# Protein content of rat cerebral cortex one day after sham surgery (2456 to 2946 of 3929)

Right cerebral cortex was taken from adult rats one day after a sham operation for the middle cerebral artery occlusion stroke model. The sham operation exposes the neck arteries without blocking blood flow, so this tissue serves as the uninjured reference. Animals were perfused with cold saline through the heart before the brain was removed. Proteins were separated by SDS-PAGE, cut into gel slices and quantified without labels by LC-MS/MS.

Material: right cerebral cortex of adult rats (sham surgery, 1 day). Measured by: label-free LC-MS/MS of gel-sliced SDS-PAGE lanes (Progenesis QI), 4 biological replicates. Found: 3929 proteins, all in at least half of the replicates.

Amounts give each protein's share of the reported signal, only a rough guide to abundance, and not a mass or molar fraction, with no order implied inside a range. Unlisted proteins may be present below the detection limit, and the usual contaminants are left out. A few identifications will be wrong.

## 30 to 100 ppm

| Gene or accession | Name |
| --- | --- |
| A0A096MJP9 |  |
| A0A096MKA1 |  |
| A0A0G2JT25 |  |
| A0A0G2JUN7 |  |
| A0A0G2JUN8 |  |
| A0A0G2JUS0 |  |
| A0A0G2JUT0 |  |
| A0A0G2JW36 |  |
| A0A0G2JYC7 |  |
| A0A0G2JYM4 |  |
| A0A0G2JZ56 |  |
| A0A0G2K0H6 |  |
| A0A0G2K1F3 |  |
| A0A0G2K1M7 |  |
| A0A0G2K5A4 |  |
| A0A0G2K5Q8 |  |
| A0A0G2K9I8 |  |
| A0A0G2KAL9 |  |
| A0A0H2UHT5 |  |
| A0A1W2Q680 |  |
| A2m | Alpha-2-macroglobulin |
| Abca1 | ATP binding cassette subfamily A member 1 |
| Abca2 | ATP-binding cassette sub-family A member 2 |
| Abcb1a | P-type phospholipid transporter |
| Abcb7 | Iron-sulfur clusters transporter ABCB7, mitochondrial |
| Abcb8 | Mitochondrial potassium channel ATP-binding subunit |
| Abcd3 | ATP-binding cassette sub-family D member 3 |
| Abcf2 | ATP binding cassette subfamily F member 2 |
| Abhd16a | Phosphatidylserine lipase ABHD16A |
| Abhd17b | Alpha/beta hydrolase domain-containing protein 17B |
| Acads | Short-chain specific acyl-CoA dehydrogenase, mitochondrial |
| Acan | Aggrecan core protein |
| Acap2 | Arf-GAP with coiled-coil, ANK repeat and PH domain-containing protein |
| Acox1 | Peroxisomal acyl-coenzyme A oxidase 1 |
| Acsl1/Acsl5 | Long-chain-fatty-acid--CoA ligase 1 |
| Acsl3 | Fatty acid CoA ligase Acsl3 |
| Acta1 | Actin, alpha skeletal muscle |
| Adgrb1 | Adhesion G protein-coupled receptor B1 |
| Adgrl3 | Adhesion G protein-coupled receptor L3 |
| Adhfe1 | Hydroxyacid-oxoacid transhydrogenase, mitochondrial |
| Afdn | Afadin |
| Aida | Axin interactor, dorsalization-associated protein |
| Aktip | AKT-interacting protein |
| Ank1 | Ankyrin 1 |
| Anlnl1 | Anillin |
| Anp32e | Acidic leucine-rich nuclear phosphoprotein 32 family member E |
| Apba1 | Amyloid-beta A4 precursor protein-binding family A member 1 |
| Apmap | Adipocyte plasma membrane-associated protein |
| Appl2 | DCC-interacting protein 13-beta |
| Arhgef11 | Rho guanine nucleotide exchange factor 11 |
| Arl6 | ADP-ribosylation factor-like protein 6 |
| Arrb1 | Beta-arrestin-1 |
| Asap2 | ArfGAP with SH3 domain, ankyrin repeat and PH domain 2 |
| Aspscr1 | ASPSCR1 tether for SLC2A4, UBX domain containing |
| Ass1 | Argininosuccinate synthase |
| Atad1 | Outer mitochondrial transmembrane helix translocase |
| Atg3 | Ubiquitin-like-conjugating enzyme ATG3 |
| Atg7 | Ubiquitin-like modifier-activating enzyme ATG7 |
| Atxn10 | Ataxin-10 |
| Atxn2l | Ataxin 2-like |
| B2RZB6 |  |
| B5DFI9 |  |
| Bckdha | 2-oxoisovalerate dehydrogenase subunit alpha, mitochondrial |
| Bcl2l2 | Bcl-2-like protein 2 |
| Bcr | Breakpoint cluster region protein |
| Begain | Brain-enriched guanylate kinase-associated protein |
| Bloc1s1 | Biogenesis of lysosome-related organelles complex 1 subunit 1 |
| Bltp1 | Bridge-like lipid transfer protein family member 1 |
| C1h19orf12 | Similar to human chromosome 19 open reading frame 12 |
| Ca3 | Carbonic anhydrase 3 |
| Cab39l | Calcium binding protein 39-like |
| Cacna1a | Voltage-dependent P/Q-type calcium channel subunit alpha-1A |
| Cacna2d2 | Calcium voltage-gated channel auxiliary subunit alpha2delta 2 |
| Cadps2 | Calcium dependent secretion activator 2 |
| Camkk1 | calcium/calmodulin-dependent protein kinase |
| Camsap1 | Calmodulin regulated spectrin-associated protein 1 |
| Camsap3 | Calmodulin regulated spectrin-associated protein family, member 3 |
| Cbr3 | Carbonyl reductase [NADPH] 3 |
| Cc2d1a | Coiled-coil and C2 domain-containing protein 1A |
| Ccdc177 | Coiled-coil domain containing 177 |
| Ccdc22 | Coiled-coil domain-containing protein 22 |
| Ccdc51 | Coiled-coil domain containing 51 |
| Ccdc6 | Coiled-coil domain containing 6 |
| Cd34 | CD34 antigen isoform 2 |
| Cdh6 | Cadherin-6 |
| Celf2 | CUGBP Elav-like family member 2 |
| Chd5 | Chromodomain helicase DNA binding protein 5 |
| Chgb | Secretogranin-1 |
| Chmp7 | Charged multivesicular body protein 7 |
| Chrm1 | Muscarinic acetylcholine receptor M1 |
| Clint1 | Enthoprotin |
| Clmn | Calmin |
| Clstn1 | Calsyntenin-1 |
| Cluh | Clustered mitochondria protein homolog |
| Cmc4 | C-X9-C motif containing 4 |
| Cmpk2 | UMP-CMP kinase 2, mitochondrial |
| Cmtm4 | CKLF-like MARVEL transmembrane domain containing 4 |
| Cnksr2 | Connector enhancer of kinase suppressor of ras 2 |
| Cnot1 | CCR4-NOT transcription complex, subunit 1 |
| Cnot9 | CCR4-NOT transcription complex subunit 9 |
| Cnpy3 | Protein canopy homolog 3 |
| Coasy | Bifunctional coenzyme A synthase |
| Cog3 | Conserved oligomeric Golgi complex subunit 3 |
| Col6a1 | Collagen alpha-1(VI) chain |
| Commd3 | COMM domain-containing protein 3 |
| Commd9 | COMM domain containing 9 |
| Cops2 | COP9 signalosome complex subunit 2 |
| Cpne1 | Copine-1 |
| Cpne4 | Copine-4 |
| Cpsf7 | Cleavage and polyadenylation specificity factor subunit 7 |
| Cpt1a | Carnitine O-palmitoyltransferase 1, liver isoform |
| Crtc1 | CREB-regulated transcription coactivator 1 |
| Csf1r | Colony stimulating factor 1 receptor |
| Csmd2 | CUB and Sushi multiple domains 2 |
| Cspg4 | Chondroitin sulfate proteoglycan 4 |
| Csrp2 | Cysteine and glycine-rich protein 2 |
| Ctsc | Dipeptidyl peptidase 1 |
| Cul4b | Cullin-4B |
| Cyth1 | Cyth1 protein |
| D3Z9J8 |  |
| D3ZIM7 |  |
| D3ZT16 |  |
| D3ZWV8 |  |
| D3ZZ62 |  |
| D4A4N1 |  |
| D4AA02 |  |
| Dbndd1 | Dysbindin domain-containing protein 1 |
| Dclk2 | Serine/threonine-protein kinase DCLK2 |
| Dcps | m7GpppX diphosphatase |
| Dctn4 | Dynactin subunit 4 |
| Dcun1d2 | DCN1-like protein |
| Ddost | Dolichyl-diphosphooligosaccharide--protein glycosyltransferase 48 kDa subunit |
| Dennd5b | DENN domain containing 5B |
| Dgkd | Diacylglycerol kinase |
| Dgki | Diacylglycerol kinase iota |
| Dguok | Deoxyguanosine kinase |
| Dhrs1 | Dehydrogenase/reductase SDR family member 1 |
| Dlgap1 | Disks large-associated protein 1 |
| Dlgap3 | DLG associated protein 3 |
| Dmac2l | ATP synthase subunit s, mitochondrial |
| Dnah2 | Dynein axonemal heavy chain 2 |
| Dnaja3 | DnaJ homolog subfamily A member 3, mitochondrial |
| Dnaja4 | DnaJ (Hsp40) homolog, subfamily A, member 4 |
| Dnajb4 | DnaJ heat shock protein family (Hsp40) member B4 |
| Dnajc7 | DnaJ homolog subfamily C member 7 |
| Dnase2 | Deoxyribonuclease-2-alpha |
| Dock8 | Dedicator of cytokinesis 8 |
| Dpp10 | DPPY splice variant c |
| Edc4 | Enhancer of mRNA-decapping protein 4 |
| Ehd2 | EH domain-containing protein 2 |
| Eif2b1 | Translation initiation factor eIF2B subunit alpha |
| Eif2s3/Eif2s3y | Eukaryotic translation initiation factor 2 subunit 3, X-linked |
| Eif3e | Eukaryotic translation initiation factor 3 subunit E |
| Eif5a2 | Eukaryotic translation initiation factor 5A |
| Eml1 | EMAP like 1 |
| Evl | Ena/VASP-like protein |
| Exoc1 | Exocyst complex component 1 |
| Exoc6 | Exocyst complex component |
| F1LTW9 |  |
| F1LZV1 |  |
| F1LZX5 |  |
| F1M8A5 |  |
| Faah | Fatty-acid amide hydrolase 1 |
| Fam234b | Protein FAM234B |
| Farsb | Phenylalanine--tRNA ligase beta subunit |
| Fbl | rRNA 2'-O-methyltransferase fibrillarin |
| Fbln1 | Fibulin-1 |
| Fermt3 | FERM domain containing kindlin 3 |
| Fga | Fibrinogen alpha chain |
| Fgg | Fibrinogen gamma chain |
| Fhl1 | Four and a half LIM domains protein 1 |
| Fmn2 | Formin 2 |
| Fmnl2 | Formin-like 2 |
| Fn1 | Fibronectin |
| Fnbp1 | Formin binding protein 1 |
| Folh1 | Glutamate carboxypeptidase 2 |
| Fsd1 | Fibronectin type III and SPRY domain-containing protein 1 |
| G3V7F1 |  |
| G3V7Q3 |  |
| Gabrg2/Gabrg1 | Gamma-aminobutyric acid receptor subunit gamma-2 |
| Gadd45gip1 | Large ribosomal subunit protein mL64 |
| Gak | Cyclin-G-associated kinase |
| Gart | Trifunctional purine biosynthetic protein adenosine-3 |
| Gba1 | Glucosylceramidase |
| Gba2 | Non-lysosomal glucosylceramidase |
| Gbe1 | 1,4-alpha-glucan branching enzyme |
| Gca | Grancalcin |
| Gcc1 | GRIP and coiled-coil domain-containing protein 1 |
| Gcdh | Glutaryl-CoA dehydrogenase, mitochondrial |
| Gclm | Glutamate--cysteine ligase regulatory subunit |
| Gga1 | Golgi associated, gamma adaptin ear containing, ARF binding protein 1 |
| Ghitm | Growth hormone-inducible transmembrane protein |
| Gigyf2 | GRB10 interacting GYF protein 2 |
| Gla | Alpha-galactosidase |
| Glipr2 | GLI pathogenesis-related 2 |
| Gpc1 | Glypican-1 |
| Gpcpd1 | Glycerophosphocholine phosphodiesterase GPCPD1 |
| Gpsm1 | G-protein-signaling modulator 1 |
| Grin2a | Glutamate receptor ionotropic, NMDA 2A |
| Grn | Progranulin |
| Gspt1 | G1 to S phase transition 1 |
| Gstm2 | Glutathione S-transferase |
| Gyg1 | glycogenin glucosyltransferase |
| Gys1 | Glycogen [starch] synthase, muscle |
| H1-1 | Histone H1.1 |
| Hacd3 | Very-long-chain (3R)-3-hydroxyacyl-CoA dehydratase |
| Hace1 | E3 ubiquitin-protein ligase HACE1 |
| Hars2 | histidine--tRNA ligase |
| Hax1 | HCLS1 associated protein X-1 |
| Hdac11 | Histone deacetylase 11 |
| Hdac6 | Protein deacetylase HDAC6 |
| Hecw2 | HECT-type E3 ubiquitin transferase |
| Hid1 | HID1 domain containing |
| Hip1 | Huntingtin interacting protein 1 |
| Hmgn2 | Non-histone chromosomal protein HMG-17 |
| Hopx | Homeodomain-only protein |
| Hp | Haptoglobin |
| Hspa1a | Heat shock 70 kDa protein 1A |
| Htt | Huntingtin |
| Idi1 | Isopentenyl-diphosphate Delta-isomerase 1 |
| Igh-1a | Ig gamma-2B chain C region |
| Inpp5a | Inositol polyphosphate-5-phosphatase A |
| Iqgap3 | IQ motif containing GTPase activating protein 3 |
| Itch | E3 ubiquitin-protein ligase |
| Itih5 | Inter-alpha-trypsin inhibitor heavy chain 5 |
| Kcna1 | Potassium voltage-gated channel subfamily A member 1 |
| Kcnip4 | Kv channel-interacting protein 4 |
| KDEL2_RAT |  |
| Kiaa1549 | KIAA1549 homolog |
| Kidins220 | Kinase D-interacting substrate of 220 kDa |
| Kif3b | Kinesin-like protein |
| Klc2 | Kinesin light chain |
| Klhl22 | Kelch-like family member 22 |
| Kpna3 | Importin subunit alpha |
| Kyat1 | Kynurenine--oxoglutarate transaminase 1 |
| Lamb1 | Laminin subunit beta-1 |
| Lamtor1 | Ragulator complex protein LAMTOR1 |
| Limch1 | LIM and calponin homology domains 1 |
| Llgl1 | Lethal(2) giant larvae protein homolog 1 |
| Lmna | Prelamin-A/C |
| LOC134480898 | Glyceraldehyde-3-phosphate dehydrogenase |
| Lyplal1 | palmitoyl-protein hydrolase |
| Lyrm4 | LYR motif containing 4 |
| M0R3S1 |  |
| Magoh | Protein mago nashi homolog |
| Magohb | Mago homolog B, exon junction complex subunit |
| Map7d1 | MAP7 domain containing 1 |
| Mapk9 | Stress-activated protein kinase JNK |
| Mark1 | non-specific serine/threonine protein kinase |
| Mcat | Malonyl-CoA-acyl carrier protein transacylase |
| Mccc2 | Methylcrotonoyl-CoA carboxylase beta chain, mitochondrial |
| Mecr | Enoyl-[acyl-carrier-protein] reductase, mitochondrial |
| Memo1 | Protein MEMO1 |
| Mesd | LRP chaperone MESD |
| Metap2 | Methionine aminopeptidase 2 |
| Mmab | Metabolism of cobalamin associated B |
| Mpdu1 | Mannose-P-dolichol utilization defect 1 protein |
| Mrpl12 | Large ribosomal subunit protein bL12m |
| Mrpl19 | Large ribosomal subunit protein bL19m |
| Mrpl21 | Large ribosomal subunit protein bL21m |
| Mrpl49 | Large ribosomal subunit protein mL49 |
| Mrpl55 | Mitochondrial ribosomal protein L55 |
| Mrps16 | Small ribosomal subunit protein bS16m |
| Mrps34 | SplA/ryanodine receptor domain and SOCS box containing 3 |
| Msi2 | Musashi RNA-binding protein 2 |
| Mt-nd1 | NADH-ubiquinone oxidoreductase chain 1 |
| Mtap | S-methyl-5'-thioadenosine phosphorylase |
| Mtmr7 | Myotubularin related protein 7 |
| Mtr | Methionine synthase |
| Mvp | Major vault protein |
| Mxra7 | Matrix remodeling associated 7 |
| Myo1b | Unconventional myosin-Ib |
| Naa25 | N-alpha-acetyltransferase 25, NatB auxiliary subunit |
| Nat1 | Arylamine N-acetyltransferase 1 |
| Ncbp2 | Nuclear cap-binding protein subunit 2 |
| Ndel1/Nde1 | Nuclear distribution protein nudE-like 1 |
| Ndufv3 | NADH:ubiquinone oxidoreductase subunit V3 |
| Necab1 | N-terminal EF-hand calcium-binding protein 1 |
| Necab2 | N-terminal EF-hand calcium-binding protein 2 |
| Neo1 | Neogenin |
| Nisch | Nischarin |
| Nol3 | Nucleolar protein 3 |
| Npl | N-acetylneuraminate lyase |
| Ntpcr | Nucleoside-triphosphatase, cancer-related |
| Nubp2 | Cytosolic Fe-S cluster assembly factor NUBP2 |
| Nubpl | Iron-sulfur cluster transfer protein NUBPL |
| Nucks1 | Nuclear casein kinase and cyclin-dependent kinase substrate 1 |
| Nudt1 | Oxidized purine nucleoside triphosphate hydrolase |
| Nudt16l1 | Tudor-interacting repair regulator protein |
| Numa1 | Nuclear mitotic apparatus protein 1 |
| Nup93 | Nuclear pore complex protein Nup93 |
| O88321 |  |
| Ogt | UDP-N-acetylglucosamine--peptide N-acetylglucosaminyltransferase 110 kDa subunit |
| Osbpl6 | Oxysterol-binding protein |
| Osbpl8 | Oxysterol-binding protein |
| Otud6b | ubiquitinyl hydrolase 1 |
| Oxsm | 3-oxoacyl-[acyl-carrier-protein] synthase, mitochondrial |
| Oxsr1 | Serine/threonine-protein kinase OSR1 |
| P80349 | Fuctinin-3 |
| Pabpc4 | Polyadenylate-binding protein |
| Pak3 | Serine/threonine-protein kinase PAK 3 |
| Pak5 | Serine/threonine-protein kinase PAK 5 |
| Pbrm1 | Polybromo 1 |
| Pcbd2 | Thioredoxin domain containing 15 |
| Pcdhgc5 | Protocadherin gamma-C5 |
| Pcid2 | PCI domain-containing protein 2 |
| Pcyox1l | Pcyox1l protein |
| Pde1a | Phosphodiesterase |
| Pdpr | Pyruvate dehydrogenase phosphatase regulatory subunit, mitochondrial |
| Pdzd8 | PDZ domain-containing protein 8 |
| Phka1 | Phosphorylase b kinase regulatory subunit |
| Pi4k2a | Phosphatidylinositol 4-kinase type 2-alpha |
| Pip4p1 | Type 1 phosphatidylinositol 4,5-bisphosphate 4-phosphatase |
| Pip5k1a | Phosphatidylinositol 4-phosphate 5-kinase type-1 alpha |
| Pitpnb | Phosphatidylinositol transfer protein beta isoform |
| Pitpnm2 | Phosphatidylinositol transfer protein, membrane-associated 2 |
| Plch2 | Phosphoinositide phospholipase C |
| Plxnb1 | Plexin-B1 |
| Plxnd1 | Plexin-D1 |
| Pnpla6 | Patatin-like phospholipase domain containing 6 |
| Poldip2 | Polymerase delta-interacting protein 2 |
| Ppp2r2c | Serine/threonine-protein phosphatase 2A 55 kDa regulatory subunit B gamma isoform |
| Ppp2r5b | Serine/threonine-protein phosphatase 2A 56 kDa regulatory subunit beta isoform |
| Prkaa1/Prkaa2 | 5'-AMP-activated protein kinase catalytic subunit alpha-1 |
| Prkg2 | cGMP-dependent protein kinase 2 |
| Prmt5 | Protein arginine N-methyltransferase 5 |
| Prodh | Proline dehydrogenase |
| Prune1 | Exopolyphosphatase PRUNE1 |
| Psd | PH and SEC7 domain-containing protein 1 |
| Psen1 | Presenilin-1 |
| Psmd4 | 26S proteasome non-ATPase regulatory subunit 4 |
| Psme2 | Proteasome activator complex subunit 2 |
| Psph | Phosphoserine phosphatase |
| Ptk2 | Focal adhesion kinase 1 |
| Ptp4a1 | Protein tyrosine phosphatase type IVA 1 |
| Ptpn9 | Tyrosine-protein phosphatase non-receptor type 9 |
| Ptprc | Receptor-type tyrosine-protein phosphatase C |
| Ptprg | protein-tyrosine-phosphatase |
| Ptprj | protein-tyrosine-phosphatase |
| Pycard | PYD and CARD domain containing |
| Q5FVM2 |  |
| Q5RJK6 |  |
| Q5VLR5 |  |
| Q5XIN4 |  |
| Q68FZ8 |  |
| Q6IFV9 |  |
| Qars1 | Glutamine--tRNA ligase |
| Rab28 | Ras-related protein Rab-28 |
| Rab30 | RAB30, member RAS onco family |
| Rab34 | Ras-related protein Rab-34 |
| Rab3gap2 | Rab3 GTPase-activating protein non-catalytic subunit |
| Rabep1 | Rab GTPase-binding effector protein 1 |
| Rad50 | DNA repair protein RAD50 |
| Ralgapa1 | Ral GTPase-activating protein subunit alpha-1 |
| Raph1 | Ras association (RalGDS/AF-6) and pleckstrin homology domains 1 |
| Rasa3 | Ras GTPase-activating protein 3 |
| Rasgrf1 | RAS protein-specific guanine nucleotide-releasing factor 1 |
| Rbm39 | RNA-binding protein 39 |
| Rer1 | Protein RER1 |
| Rftn2 | Raftlin family member 2 |
| Rhot2 | Mitochondrial Rho GTPase 2 |
| Rit2 | GTP-binding protein Rit2 |
| Rlbp1 | Retinaldehyde-binding protein 1 |
| Rmdn3 | Regulator of microtubule dynamics protein 3 |
| Rragc | Ras-related GTP-binding protein |
| Ruvbl1 | RuvB-like 1 |
| Ruvbl2 | RuvB-like helicase |
| Sacs | Sacsin |
| Sarm1 | NAD(+) hydrolase SARM1 |
| Sart3 | Spliceosome associated factor 3, U4/U6 recycling protein |
| Scg2 | Secretogranin-2 |
| Scn3a | Sodium channel protein |
| Sec23b | Protein transport protein SEC23 |
| Sec24b | SEC24 homolog B, COPII coat complex component |
| Sec61a1 | Protein transport protein Sec61 subunit alpha isoform 1 |
| Selenof | Selenoprotein F |
| Selenom | Selenoprotein M |
| Sema7a | Semaphorin-7A |
| Serpina1 | Serpin family A member 1 |
| Setd3 | Actin-histidine N-methyltransferase |
| Setd7 | Histone-lysine N-methyltransferase SETD7 |
| Sf3b2 | Splicing factor 3b, subunit 2 |
| Sgsm2 | Small G protein signaling modulator 2 |
| Siglec1 | Sialoadhesin |
| Skic2 | SKI2 subunit of superkiller complex |
| Slc25a46 | Mitochondrial outer membrane protein SLC25A46 |
| Slc27a4 | Arachidonate--CoA ligase |
| Slc2a13 | Proton myo-inositol cotransporter |
| Slc44a2 | Choline transporter-like protein 2 |
| Slc7a14 | Solute carrier family 7, member 14 |
| Smarca4 | SWI/SNF related, matrix associated, actin dependent regulator of chromatin, subfamily a, member 4 |
| Smc3 | Structural maintenance of chromosomes protein |
| Snap29 | Synaptosomal-associated protein 29 |
| Snapin | SNARE-associated protein Snapin |
| Sncg | Synuclein, gamma |
| Snn | Stannin |
| Sord | Sorbitol dehydrogenase |
| Sqstm1 | Sequestosome-1 |
| Srp68 | Signal recognition particle subunit SRP68 |
| Srsf7 | Serine/arginine-rich splicing factor 7 |
| Ssb | Lupus La protein homolog |
| Stat1 | Signal transducer and activator of transcription 1 |
| Stat3 | Signal transducer and activator of transcription 3 |
| Strip1 | Striatin-interacting protein 1 |
| Sugp2 | SURP and G patch domain containing 2 |
| T120A_RAT |  |
| Tax1bp3 | Tax1-binding protein 3 |
| Tbce | Tubulin-specific chaperone E |
| Tdrkh | Tudor and KH domain containing |
| Tenm2 | Teneurin-2 |
| Tenm4 | Teneurin transmembrane protein 4 |
| Thg1l | Probable tRNA(His) guanylyltransferase |
| Thrap3 | Thyroid hormone receptor-associated protein 3 |
| Tmcc1 | Transmembrane and coiled-coil domain family 1 |
| Tmed2 | Transmembrane emp24 domain-containing protein 2 |
| Tmem263 | RGD1563325 protein |
| Tmod1 | Tropomodulin-1 |
| Tmpo | Lamina-associated polypeptide 2, isoform beta |
| Tnpo2 | Transportin 2 |
| Tp53bp1 | TP53-binding protein 1 |
| Tpm1 | Tropomyosin 1, alpha, isoform CRA_a |
| Tprkb | EKC/KEOPS complex subunit Tprkb |
| Trappc10 | Trafficking protein particle complex subunit 10 |
| Tsc2 | TSC complex subunit 2 |
| Ttc1 | Tetratricopeptide repeat protein 1 |
| Ttc19 | Tetratricopeptide repeat protein 19, mitochondrial |
| Ttll12 | Tubulin tyrosine ligase like 12 |
| U2af1l4 | Splicing factor U2AF 26 kDa subunit |
| U2af2 | Splicing factor U2AF subunit |
| Uba6 | Ubiquitin-like modifier-activating enzyme 6 |
| Ube4a | Ubiquitin conjugation factor E4 |
| Ube4b | Ubiquitin conjugation factor E4 |
| Ubxn1 | UBX domain-containing protein 1 |
| Uchl5 | Ubiquitin carboxyl-terminal hydrolase |
| Usp15 | Ubiquitin carboxyl-terminal hydrolase |
| Usp24 | ubiquitinyl hydrolase 1 |
| Usp32 | ubiquitinyl hydrolase 1 |
| Utrn | Utrophin |
| Vamp4 | Vesicle-associated membrane protein 4 |
| Vat1l | Vesicle amine transport 1-like |
| Vps13c | Vacuolar protein sorting 13 homolog C |
| Vps26c | Vacuolar protein sorting-associated protein 26C |
| Vwa5a | von Willebrand factor A domain containing 5A |
| Wasf3 | Wiskott-Aldrich syndrome protein family member |
| Washc5 | WASH complex subunit 5 |
| Wasl | Actin nucleation-promoting factor WASL |
| Wdfy1 | WD repeat and FYVE domain-containing protein 1 |
| Wdr37 | WD repeat-containing protein 37 |
| WRB_RAT |  |
| Yif1b | Protein YIF1B |
| Zyg11b | Zyg-11 family member B, cell cycle regulator |

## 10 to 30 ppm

| Symbol | Protein |
| --- | --- |
| Ablim1 | Actin-binding LIM protein 1 |
| Anp32b | Acidic leucine-rich nuclear phosphoprotein 32 family member B |
| B2RYF6 |  |
| Commd2 | COMM domain containing 2 |
| Copg2 | Coatomer subunit gamma-2 |
| Cxcl12 | Stromal cell-derived factor 1 |
| Dgkh | Diacylglycerol kinase |
| Dnah9 | Dynein, axonemal, heavy chain 9 |
| Drg1 | Developmentally-regulated GTP-binding protein 1 |
| Eif3g | Eukaryotic translation initiation factor 3 subunit G |
| Exoc6b | Exocyst complex component |
| Fn3krp | protein-ribulosamine 3-kinase |
| Fxr2 | Fxr2 protein |
| Gabra2 | Gamma-aminobutyric acid receptor subunit alpha-2 |
| Gtf2i | General transcription factor II-I |
| Il1rapl1 | Interleukin-1 receptor accessory protein-like 1 |
| L2hgdh | L-2-hydroxyglutarate dehydrogenase, mitochondrial |
| Lmtk2 | Serine/threonine-protein kinase LMTK2 |
| Man2c1 | Alpha-mannosidase 2C1 |
| Mapk14 | Mitogen-activated protein kinase 14 |
| Mia3 | MIA SH3 domain ER export factor 3 |
| Mical3 | F-actin monooxygenase |
| Mtmr12 | Myotubularin-related protein 12 |
| Myo1e | Myosin IE |
| Nadk2 | NAD kinase 2, mitochondrial |
| Nmt2 | Glycylpeptide N-tetradecanoyltransferase |
| Nup210 | Nuclear pore membrane glycoprotein 210 |
| Nwd2 | NACHT and WD repeat domain containing 2 |
| Pbxip1 | Pre-B-cell leukemia transcription factor-interacting protein 1 |
| Rab6a | Ras-related protein Rab-6B |
| Ranbp9 | RAN binding protein 9 |
| Skic3 | SKI3 subunit of superkiller complex |
| Slc15a2 | Solute carrier family 15 member 2 |
| Slc6a13 | Sodium- and chloride-dependent GABA transporter 2 |
| Srp72 | Signal recognition particle subunit SRP72 |
| Stk38l | non-specific serine/threonine protein kinase |
| Taco1 | Translational activator of cytochrome c oxidase 1 |
| Tigar | RCG30218, isoform CRA_b |
| Washc4 | WASH complex subunit 4 |
| Wnk1 | non-specific serine/threonine protein kinase |